**SLC25A40, Mitochondrial glutathione transporter SLC25A40 in Sus scrofa**

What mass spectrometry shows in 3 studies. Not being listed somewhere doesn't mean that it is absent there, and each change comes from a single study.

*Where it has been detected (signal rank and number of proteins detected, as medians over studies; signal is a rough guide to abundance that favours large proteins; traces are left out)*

* anterior pituitary cells	#3600 of 6400 (1 study)
* pituitary gland	#4000 of 6400 (1 study)
* pancreatic ductal organoids	#5700 of 8300 (1 study)